DKFZp686J1372, Epididymis luminal protein 189, Homo sapiens [Q5HYB6]

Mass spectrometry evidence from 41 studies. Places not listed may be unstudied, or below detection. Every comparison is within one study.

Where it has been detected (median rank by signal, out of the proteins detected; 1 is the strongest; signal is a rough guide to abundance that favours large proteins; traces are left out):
• memory T cells  rank 58 of 5500 (1 study)
• naive T cells  rank 61 of 5400 (1 study)
• N/TERT keratinocytes  rank 61 of 4700 (1 study)
• GAMG cells  rank 81 of 7400 (1 study)
• mature monocyte-derived dendritic cells  rank 63 of 3800 (1 study)
• mature monocyte-derived dendritic cells (Homo sapiens with human herpesvirus 1)  rank 64 of 3800 (1 study)
• monocyte-derived mature dendritic cells (Homo sapiens with Human alphaherpesvirus 2)  rank 69 of 3900 (1 study)
• mature monocyte-derived dendritic cells (Homo sapiens with human herpesvirus 2)  rank 69 of 3800 (1 study)
• monocyte-derived mature dendritic cells  rank 75 of 3900 (1 study)
• monocyte-derived mature dendritic cells (Homo sapiens with Human alphaherpesvirus 1)  rank 78 of 3900 (1 study)
• Huh7 cells (Homo sapiens with Severe acute respiratory syndrome coronavirus 2)  rank 81 of 4200 (1 study)
• MRC-5 cells  rank 54 of 1300 (1 study)
• HEL cells  rank 140 of 5500 (1 study)
• thrombus  rank 100 of 2300 (1 study)
• podocytes  rank 130 of 2900 (1 study)
• BEAS-2B cells  rank 80 of 970 (1 study)
• embryonic stem cells  rank 210 of 6200 (2 studies, 190 to 230)
• 2102Ep cells  rank 150 of 3200 (1 study)
• pancreatic ductal adenocarcinoma cells  rank 100 of 1400 (1 study)
• foreskin fibroblasts  rank 200 of 3900 (2 studies, 110 to 280)
• vagina (microbial community with Homo sapiens)  rank 83 of 520 (1 study)
• olfactory bulb  rank 190 of 2700 (1 study)
• colon organoids  rank 200 of 2800 (2 studies, 75 to 320)
• EBC-1 cells  rank 350 of 7100 (1 study)
• TIG-3 cells  rank 400 of 6700 (1 study)
• embryoid bodies  rank 330 of 4700 (1 study)
• breast milk  rank 110 of 460 (1 study)
• PC-3 and PC-3M cells  rank 320 of 2600 (1 study)
• retina  rank 330 of 2100 (1 study)
• lens  rank 330 of 980 (1 study)
• interventricular septum  rank 1300 of 5400 (1 study)
• HCC827 cells  rank 620 of 960 (1 study)
• HUVEC-CS cells  rank 2200 of 5900 (1 study)
• OE33 cells  rank 2300 of 5500 (1 study)
• Ewing sarcoma cells  rank 4800 of 7300 (1 study)

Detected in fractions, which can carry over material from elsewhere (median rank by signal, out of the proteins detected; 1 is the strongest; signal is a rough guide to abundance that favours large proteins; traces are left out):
• platelets, secretome  rank 19 of 1900 (1 study)
• MEG-01 cells, secretome  rank 37 of 2300 (1 study)
• KG-1a cells, SMA-resistant membranes  rank 57 of 2700 (1 study)
• tumoroids, culture medium  rank 57 of 760 (1 study)
• Huh7 cells, culture medium  rank 79 of 1400 (1 study)
• platelets, extracellular vesicles  rank 76 of 810 (1 study)
• Jurkat cells, SMA-resistant membranes  rank 110 of 1500 (1 study)
• MCF10A cells, extracellular vesicles  rank 140 of 2100 (1 study)
• brain microvascular endothelial cells, extracellular vesicles (Homo sapiens with Escherichia coli)  rank 120 of 1200 (1 study)
• neuroblastoma tumoroids, culture medium  rank 120 of 1200 (1 study)
• brain microvascular endothelial cells, extracellular vesicles  rank 160 of 1500 (1 study)
• HL-60 cells, SMA-resistant membranes  rank 160 of 1400 (1 study)
• A549 cells, early endosomes (Homo sapiens with Influenza A virus)  rank 480 of 7400 (1 study)
• U2OS cells, mitochondria-enriched membranes  rank 450 of 3900 (1 study)
• A549 cells, late endosomes (Homo sapiens with Influenza A virus)  rank 650 of 7200 (1 study)
• ARPE-19 cells, extracellular vesicles  rank 350 of 1700 (1 study)

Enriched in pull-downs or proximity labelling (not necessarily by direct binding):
• streptavidin pull-downs of biotinylated proteins from human HEK293T cells | APEX2-HspB2 with equimolar HspB3 vs APEX2-NLS control | 2.7x (n=2)